== Newly formed somites versus anterior presomitic mesoderm in entrained E10.5 mouse tails, timepoint 4 ==

In this experiment, tails from E10.5 mouse embryos were entrained on a microfluidic chip by alternating culture medium with short pulses of DAPT. DAPT is a gamma-secretase inhibitor that blocks Notch signalling and so synchronizes the oscillating segmentation clock. At the last of four timepoints across one cycle, the newest somites and the anterior presomitic mesoderm were dissected and profiled by label-free proteomics.

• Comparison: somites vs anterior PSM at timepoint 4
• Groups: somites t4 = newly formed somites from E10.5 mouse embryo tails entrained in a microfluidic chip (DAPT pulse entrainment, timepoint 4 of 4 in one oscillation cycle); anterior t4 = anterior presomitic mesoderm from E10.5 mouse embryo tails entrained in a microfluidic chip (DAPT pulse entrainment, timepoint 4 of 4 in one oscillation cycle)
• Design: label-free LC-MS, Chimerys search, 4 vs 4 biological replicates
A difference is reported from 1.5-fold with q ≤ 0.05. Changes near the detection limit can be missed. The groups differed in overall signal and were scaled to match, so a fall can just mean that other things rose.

Of 7559 proteins compared, 1 was higher and 3 lower in “somites t4” than in “anterior t4”.

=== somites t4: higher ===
symbol	name	fold_change
Fbn2	Fibrillin-2	2.2×

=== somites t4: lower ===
gene_name	protein_name	fold_change
Dll3	Delta-like protein 3	5.4×
Dll1	Delta-like protein 1	5×
Wnt5a	Protein Wnt-5a	2.1×

The Notch ligands Dll1 and Dll3, which are made in the presomitic mesoderm, are lower in the somites, as is Wnt5a. Fibrillin-2 is higher in the somites, consistent with matrix assembly around newly segmented tissue.